Exportin-T (LOS1) in Saccharomyces cerevisiae

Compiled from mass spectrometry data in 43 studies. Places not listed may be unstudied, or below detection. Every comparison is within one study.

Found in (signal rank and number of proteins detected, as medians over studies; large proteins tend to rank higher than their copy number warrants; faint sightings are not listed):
meiotic cells	#1000 of 2600 (1 study)
cultured cells	#2000 of 3800 (35 studies, middle half 1700 to 2400)

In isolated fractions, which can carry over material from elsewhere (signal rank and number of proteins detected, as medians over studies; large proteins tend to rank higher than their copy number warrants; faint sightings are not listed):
cultured cells, chromatin	#290 of 4600 (1 study)
cultured cells, ribosomes	#360 of 1900 (1 study)

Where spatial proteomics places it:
nucleus	yeast cells
cytosol	yeast cells

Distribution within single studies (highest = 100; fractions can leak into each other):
fractions of cultured cells: cytosol 100, 3,000 g pellet 27, 6,000 g pellet 23, 1,000 g pellet 21, down to 24,000 g pellet 14

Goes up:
42 °C for 30 min vs 25 °C, Hsf1-depleted Msn2/4-deleted cells — Saccharomyces cerevisiae anchor-away strain cells — 1.8x (n=3)
2 h recovery vs YPE growth, wild type — Saccharomyces cerevisiae cells — 1.8x (n=3)

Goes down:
nitrogen limitation (C/N 30) vs carbon limitation — Saccharomyces cerevisiae chemostat cultures at dilution rate 0.2 per hour — 1.3x (n=2)
nitrogen limitation (C/N 50) vs carbon limitation — Saccharomyces cerevisiae chemostat cultures at dilution rate 0.2 per hour — 1.4x (n=2)
Hsf1 depletion with Msn2/Msn4 deletion vs wild type, at 42 °C for 60 min — Saccharomyces cerevisiae cells — quantified only in WT soluble 42C (n=3)

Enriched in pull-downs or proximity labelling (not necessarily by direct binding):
GFP-Sgt1 pull-down vs GFP alone, at 30 °C — anti-GFP pull-downs from Saccharomyces cerevisiae cells expressing GFP or GFP-Sgt1 — 2.3x (n=4)
GFP-Sgt1 pull-down vs GFP alone, after heat shock at 42 °C for 30 min — anti-GFP pull-downs from Saccharomyces cerevisiae cells expressing GFP or GFP-Sgt1 — 2.2x (n=4)